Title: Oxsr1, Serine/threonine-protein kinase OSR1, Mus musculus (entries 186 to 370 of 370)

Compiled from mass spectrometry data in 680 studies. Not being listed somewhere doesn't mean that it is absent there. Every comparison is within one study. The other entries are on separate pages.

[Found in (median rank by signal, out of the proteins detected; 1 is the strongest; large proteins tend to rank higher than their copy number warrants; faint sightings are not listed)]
RAW264.7 cells (Mus musculus with Streptococcus suis); #1300 of 2800 (1 study)
Paneth cells (Mus musculus with Salmonella enterica); #1600 of 4600 (1 study)
pre-B cells; #1300 of 3000 (2 studies, 1200 to 1400)
adipose tissue; #1900 of 6500 (1 study)
2-cell embryo; #1100 of 2200 (1 study)
heart infarct border zone; #1300 of 2900 (1 study)
aorta; #1500 of 4000 (4 studies, 1000 to 1600)
bone marrow-derived macrophages; #1700 of 5100 (11 studies, middle half 1500 to 1900)
abscess interface (Mus musculus with Staphylococcus aureus); #1100 of 2200 (1 study)
cecum; #1600 of 4200 (1 study)
flexor digitorum brevis muscle; #980 of 1700 (1 study)
liver; #1700 of 5100 (71 studies, middle half 1500 to 2100)
oocytes and preimplantation embryos; #1200 of 2600 (1 study)
gastric epithelial cells; #1600 of 4400 (1 study)
peritoneal mast cells; #1700 of 4700 (1 study)
cortical neurons; #1800 of 5500 (7 studies, 1000 to 2400)
cortical GFP-negative cells; #1600 of 3900 (2 studies, 1000 to 2100)
fibroblasts; #2000 of 6400 (2 studies, 1600 to 2300)
skin; #1300 of 2600 (4 studies, 1100 to 1500)
hepatocytes; #1800 of 5300 (4 studies, 1300 to 3000)
submandibular gland; #1500 of 3900 (1 study)
kidney cortex; #1000 of 1700 (1 study)
brain endothelial cells; #1700 of 4300 (5 studies, 710 to 2200)
liver-recruited macrophages; #1700 of 4600 (1 study)
small intestine epithelium; #1800 of 4900 (1 study)
thoracic aorta; #2300 of 7900 (1 study)
small cell lung cancer cells; #1900 of 5700 (1 study)
bone marrow monocytes; #1600 of 4100 (1 study)
colon; #1500 of 3400 (9 studies, middle half 1200 to 1800)
KPK cells; #1600 of 3700 (1 study)
tail tendon; #1200 of 2300 (1 study)
colonic mucus; #1000 of 1500 (1 study)
sublingual gland; #1600 of 3900 (1 study)
bone marrow pro/pre-B cells; #1700 of 4200 (1 study)
cerebral cortex; #1800 of 5000 (13 studies, middle half 1600 to 2200)
glomerular endothelial cells; #1700 of 4000 (1 study)
astrocytes; #2200 of 6800 (2 studies, 1800 to 2600)
cultured hippocampal neurons; #1800 of 4400 (1 study)
kidney abscess (Mus musculus with Staphylococcus aureus); #1200 of 2100 (1 study)
C2C12 myotubes; #1600 of 3800 (3 studies, 1600 to 2100)
cortical neurons (Mus musculus with West Nile virus); #1900 of 4800 (1 study)
aortic root; #1300 of 2400 (1 study)
kidney tubules; #2100 of 6100 (2 studies, 1900 to 2300)
cancer-associated fibroblasts; #2000 of 5500 (1 study)
cortex; #2000 of 5400 (2 studies, 1900 to 2100)
cortico-hippocampal neurons; #1700 of 3800 (1 study)
reprogrammed hepatocytes; #1700 of 3800 (1 study)
3T3-L1 adipocytes; #1500 of 3000 (1 study)
CGR8 cells; #2100 of 6000 (1 study)
neural retina; #2200 of 6200 (2 studies)
colon epithelial cells; #1900 of 4700 (5 studies, 1300 to 3200)
TtT/GF cells; #1200 of 2000 (1 study)
brain; #2000 of 5300 (40 studies, middle half 1700 to 2400)
jejunum; #2100 of 5400 (3 studies, 870 to 2200)
intestinal epithelial cells; #2400 of 7300 (1 study)
peritoneal exudate cells; #1900 of 4700 (1 study)
1-cell embryo; #1400 of 2500 (1 study)
circle of Willis; #1800 of 4000 (1 study)
colon epithelium (Mus musculus with Citrobacter rodentium); #2300 of 6300 (1 study)
retinal progenitor cells; #2000 of 4700 (1 study)
osteoclasts; #1700 of 3400 (1 study)
striatum; #2200 of 5700 (7 studies, 1100 to 3000)
GT1-7 cells; #1800 of 3700 (1 study)
CT26 cells; #1300 of 2100 (1 study)
hypothalamus; #2300 of 6000 (5 studies, 1600 to 3000)
thalamus; #2800 of 8800 (1 study)
prostate; #1700 of 3100 (2 studies, 1600 to 1700)
pancreatic cancer organoids; #2200 of 5100 (1 study)
J774A.1 cells; #2300 of 5900 (1 study)
lymph node fibroblastic reticular cells; #1600 of 2800 (1 study)
Hoxb8 progenitor cells; #2100 of 4800 (1 study)
synovial fluid; #1400 of 2000 (1 study)
testis; #2400 of 5900 (7 studies, 1200 to 3000)
B16-F10 cells; #2700 of 7400 (1 study)
hippocampus; #2200 of 4900 (29 studies, middle half 1800 to 2500)
cerebrospinal fluid; #1600 of 2800 (1 study)
colon (Mus musculus with Citrobacter rodentium); #2200 of 4700 (1 study)
retina; #2200 of 4600 (8 studies, middle half 1700 to 2400)
hepatoma cells; #3000 of 8600 (1 study)
muscle satellite cells; #1700 of 2700 (1 study)
forepaw; #1900 of 3500 (1 study)
kidney medullary cells; #2200 of 4200 (1 study)
brainstem; #2300 of 5000 (2 studies, 1800 to 2900)
MIN6 cells; #2500 of 5600 (2 studies, 1100 to 3900)
granulosa cells; #1900 of 3200 (1 study)
bone marrow-derived dendritic cells; #1900 of 3200 (1 study)
MEF cells; #2500 of 5100 (1 study)
spinal cord neural stem cells; #2500 of 5400 (1 study)
Hoxb8-derived neutrophils; #2200 of 3900 (1 study)
B16 cells; #2600 of 5600 (1 study)
MPC3 cells; #1800 of 2500 (1 study)
Hepa 1-6 cells; #2800 of 6100 (2 studies, 2700 to 2800)
KP-1 cells; #2100 of 3600 (1 study)
cortical cultures; #2300 of 4200 (1 study)
NCU10K cells; #2200 of 3600 (1 study)
mixed forebrain culture; #2100 of 3300 (1 study)
cortical cultures (Mus musculus with Human alphaherpesvirus 1); #2300 of 4100 (1 study)
sperm; #2500 of 4600 (2 studies, 2000 to 2900)
cortical astrocytes; #3000 of 6500 (1 study)
alveolar type 2 cells; #2300 of 3700 (1 study)
N9 microglia; #2900 of 6300 (1 study)
spinal cord; #2100 of 3300 (3 studies, 1900 to 2200)
prefrontal cortex; #3000 of 6200 (3 studies, 2700 to 3200)
ML-1 cells; #3200 of 7000 (1 study)
spinal cord stem cell cultures; #2700 of 4900 (1 study)
dentate gyrus; #2700 of 4700 (1 study)
back skin; #2400 of 3600 (1 study)
NSC-34 cells; #3300 of 6300 (1 study)
forebrain excitatory neurons; #3300 of 4700 (1 study)

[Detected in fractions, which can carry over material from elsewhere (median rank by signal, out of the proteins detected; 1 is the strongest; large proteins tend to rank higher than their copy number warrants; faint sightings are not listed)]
blood plasma, extracellular vesicles; #210 of 1500 (1 study)
gastrocnemius muscle, soluble fraction; #620 of 4300 (1 study)
heart, decellularized extracellular matrix; #490 of 2600 (1 study)
B16-F10 cells, extracellular vesicles; #350 of 1300 (1 study)
liver, extracellular matrix; #530 of 2800 (1 study)
skeletal muscle, soluble fraction; #550 of 3100 (1 study)
gonadal white adipocytes, culture medium; #850 of 6900 (1 study)
bone marrow, cytoplasm; #960 of 7300 (1 study)
bone marrow neutrophils, neutrophil extracellular traps; #800 of 4600 (1 study)
mesothelial cells, cytosol; #800 of 4200 (1 study)
bone marrow neutrophils, neutrophil extracellular traps (Mus musculus with SFTS virus); #800 of 4200 (1 study)
C2C12 cells, cytoplasm; #1100 of 6900 (1 study)
E0771 LM2 cells, plasma membrane; #750 of 3300 (1 study)
heart left ventricle, soluble fraction; #810 of 3800 (1 study)
liver, post-nuclear supernatant; #860 of 3800 (1 study)
hippocampus, cytosol; #1300 of 7800 (1 study)
heart, membranes; #1100 of 4900 (1 study)
cerebral cortex, cytosol; #1500 of 8200 (1 study)
cerebral cortex, synaptoneurosomes; #1600 of 8600 (1 study)
cortical neuron neurites, neurites; #1200 of 4500 (1 study)
striatum, synaptosomes; #1600 of 7800 (1 study)
cerebral cortex, synaptosomes; #1800 of 8100 (1 study)
liver, cytoplasm; #1700 of 6600 (1 study)
hippocampus, synaptosomes; #1900 of 8100 (1 study)
brain microvessels, microvascular fragments; #2200 of 9100 (1 study)
bone marrow, membranes; #2200 of 8900 (1 study)

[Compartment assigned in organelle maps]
cytoplasm; liver

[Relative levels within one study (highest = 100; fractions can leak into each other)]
thymus 100, spleen 57, lung 24, kidney 4
skeletal muscle 100, muscle-tendon junction 76, tendon 30
skeletal muscle 100, gonadal adipose tissue 65, heart 58, lung 57, down to brain 36
fractions of neural stem cells: cytosol 100, whole 67, nucleus 13
posterior presomitic mesoderm 100, anterior presomitic mesoderm 67, somites 42
fractions of 4T1 cells: large extracellular vesicles 100, small extracellular vesicles 89, blebbisomes 75, motile vesicles 71, down to 2800 g pellet 46

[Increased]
C. rodentium-attached vs non-attached cells, wild-type infection at 6 dpi [EpCAM+ colonic epithelial cells sorted from distal colon of C57BL/6 mice]: 1.4-fold (n=3)
day 3 vs day 0 of reprogramming, CYLD-deficient [mouse embryonic fibroblasts and early iPSC colonies during reprogramming with Yamanaka factors]: 1.9-fold (n=3)
Foxn1 overexpression vs GFP control, both in hypoxia [cultured mouse keratinocytes co-cultured with dermal fibroblasts]: 1.6-fold
NPLC0393 vs no NPLC0393, both with CCl4 [liver of male C57BL/6 mice]: 1.3-fold (n=3)
Neisseria OMVs (50 µg/mL, 24 h) vs PBS [mouse macrophages in culture]: 1.6-fold (n=3)
4F mini-oocytes (day 21) vs in vivo fully grown oocytes [oocyte-like cells (mini-oocytes) induced in culture from mouse embryonic stem cells vs fully grown oocytes collected from ovaries of mice]: 1.8-fold (n=3)
8F mini-oocytes (day 21) vs in vivo fully grown oocytes [oocyte-like cells (mini-oocytes) induced in culture from mouse embryonic stem cells vs fully grown oocytes collected from ovaries of mice]: 1.5-fold (n=3)
24 h 2D culture of primary hepatocytes vs whole liver [primary hepatocytes isolated from liver of adult male C57BL/6NTac mice and 2D-cultured vs liver of adult male C57BL/6NTac mice]: 1.8-fold (n=8)

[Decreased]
DSS colitis day 80 vs healthy [decellularized extracellular matrix of colon from mice]: 1.7-fold (n=5)
wild-type C. rodentium-attached cells (6 dpi) vs uninfected [EpCAM+ colonic epithelial cells sorted from distal colon of C57BL/6 mice]: 1.8-fold (n=3)
CRM12 C. rodentium-attached cells (6 dpi) vs uninfected [EpCAM+ colonic epithelial cells sorted from distal colon of C57BL/6 mice]: 1.9-fold (n=3)
CYLD-deficient vs wild-type, day 3 of reprogramming [mouse embryonic fibroblasts and early iPSC colonies during reprogramming with Yamanaka factors]: 2-fold (n=3)
CYLD-deficient vs wild-type, day 4 of reprogramming [mouse embryonic fibroblasts and early iPSC colonies during reprogramming with Yamanaka factors]: 1.7-fold (n=3)
COX10 knockout vs wild type [gastrocnemius muscle of adult male mice]: 1.9-fold (n=3)
96 h vs 0 h [mouse embryonic stem cell-derived gastruloids]: 1.6-fold (n=3)
AAV wild-type Rbm20 vs PBS, in wild-type mice [hearts of mice]: 1.4-fold (n=4)
wild-type Citrobacter rodentium infection vs uninfected [intestinal epithelial cells isolated from the colon of mice]: 1.4-fold (n=2)
Apc/Smad4 intestinal cancer cachexia vs wild-type littermates, males [liver of C57BL/6N-background mice]: 1.3-fold (n=2)
day 21 vs day 7 of osteogenic differentiation [matrix vesicles isolated from extracellular matrix of MC3T3-E1 mouse osteoblast cultures]: 1.7-fold (n=3)
postnatal day 5 vs day 2 [oocytes isolated from mouse ovaries]: 1.9-fold (n=6)
Pkp2 conditional knockout vs control [right ventricle of mice]: 1.4-fold (n=5)
exercise training vs sedentary [triceps muscle of mice]: 1.7-fold (n=5)

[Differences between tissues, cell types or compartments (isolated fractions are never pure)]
MoVes vs large EVs [extracellular vesicles from mouse 4T1 breast cancer cells]: 1.6-fold lower (n=3)
isolated brain endothelial cells vs full brain tissue [Mus musculus]: 1.6-fold higher (n=4)
kidney vs brain [Mus musculus]: 1.5-fold higher (n=2)
nucleus vs whole cell input [mouse neural stem cells]: 5.1-fold lower (n=4)
nucleus vs cytosol [mouse neural stem cells]: 7.8-fold lower (n=4)
TIS vs parental cell lysate [Mus musculus T-cell blasts]: 1.5-fold higher (n=3)
tendon vs central muscle [soleus muscle of mice, dissected into parts]: 3.4-fold lower (n=4)
tendon vs muscle-tendon junction [soleus muscle of mice, dissected into parts]: 2.7-fold lower (n=4)
thymus vs spleen [Mus musculus]: 1.5-fold higher (n=3)

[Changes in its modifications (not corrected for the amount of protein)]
S324 phosphorylation (Q6P9R2): insulin (100 nM, 10 min) vs no insulin, in control cells [mouse 3T3-L1 adipocytes differentiated in culture]: 8.2-fold higher (n=6)
S324 phosphorylation (Q6P9R2): dexamethasone vs untreated, both unstimulated [mouse 3T3-L1 adipocytes differentiated in culture]: 13-fold higher (n=4)
S324 phosphorylation (Q6P9R2): 4OHT induction of cRAF-ErT2 (2 h) vs non-induced, both with DMSO [Erk1-knockout, Erk2-null mouse embryonic stem cells expressing analogue-sensitive Erk2 Q103A and inducible cRAF-ErT2]: 1.7-fold lower (n=3)
S324 phosphorylation (Q6P9R2): 48 h after partial hepatectomy vs before (0 h) [liver of mice undergoing partial hepatectomy]: 39-fold lower (n=2)
S325 phosphorylation (Q6P9R2): EPO vs untreated, wild-type JAK2 [mouse Ba/F3 pro-B cells expressing JAK2]: quantified only in WT EPO (n=4)
S359 phosphorylation (Q6P9R2): TNF vs untreated, both insulin-stimulated [mouse 3T3-L1 adipocytes differentiated in culture]: 3.7-fold lower (n=4)
S359 phosphorylation (Q6P9R2): antimycin A vs untreated, both insulin-stimulated [mouse 3T3-L1 adipocytes differentiated in culture]: 1.6-fold lower (n=4)
S359 phosphorylation (Q6P9R2): JAK2 V617F vs wild-type JAK2, both untreated [mouse Ba/F3 pro-B cells expressing JAK2]: 1.9-fold lower (n=4)
S359 phosphorylation (Q6P9R2): EPO vs untreated, wild-type JAK2 [mouse Ba/F3 pro-B cells expressing JAK2]: 2.5-fold higher (n=4)
S359 phosphorylation (Q6P9R2): ruxolitinib and EPO vs EPO alone, wild-type JAK2 [mouse Ba/F3 pro-B cells expressing JAK2]: 2.7-fold lower (n=4)
S359 phosphorylation (Q6P9R2): 4OHT induction of cRAF-ErT2 (2 h) vs non-induced, both with DMSO [Erk1-knockout, Erk2-null mouse embryonic stem cells expressing analogue-sensitive Erk2 Q103A and inducible cRAF-ErT2]: 1.9-fold higher (n=3)
S359 phosphorylation (Q6P9R2): 1-NM-PP1 vs DMSO pretreatment, both with 4OHT induction [Erk1-knockout, Erk2-null mouse embryonic stem cells expressing analogue-sensitive Erk2 Q103A and inducible cRAF-ErT2]: 1.9-fold lower (n=3)